Dbp D site-binding protein, Mus musculus [Q60925]

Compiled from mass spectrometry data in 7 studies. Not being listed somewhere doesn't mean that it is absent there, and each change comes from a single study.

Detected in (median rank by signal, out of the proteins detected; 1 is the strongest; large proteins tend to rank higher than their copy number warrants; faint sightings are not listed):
embryo [#2300 of 5700 (1 study)]
gastruloids [#2300 of 5000 (1 study)]
head [#3200 of 5800 (1 study)]
skeletal muscle [#2900 of 4600 (1 study)]
cortical neurons [#5600 of 8600 (1 study)]
striatum [#6100 of 8800 (1 study)]

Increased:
120 h vs 0 h, in mouse embryonic stem cell-derived gastruloids: quantified only in 120 h (n=3)

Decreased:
unilateral ureteral obstruction vs sham operation, in kidney of adult mice: 1.6× (n=5)

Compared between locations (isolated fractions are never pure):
BFP-positive vs reporter-negative cells, in FACS-sorted cells from mouse embryonic stem cell-derived gastruloids: 1.8× lower (n=3)
GFP-positive vs reporter-negative cells, in FACS-sorted cells from mouse embryonic stem cell-derived gastruloids: 2.3× lower (n=3)
RFP-positive vs reporter-negative cells, in FACS-sorted cells from mouse embryonic stem cell-derived gastruloids: 4.4× lower (n=3)
kidney vs liver, ZT4, in Mus musculus nuclear extract: quantified only in Liver ZT4 (n=3)
lung vs liver, ZT7, in Mus musculus nuclear extract: quantified only in Liver ZT7 (n=3)

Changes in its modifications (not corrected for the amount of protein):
S164 phosphorylation (Q60925): pilocarpine-induced status epilepticus vs mock treatment, both 4 h after, diazepam given to both, in hippocampus of adult male C57BL/6N mice: 1.7× lower (n=4)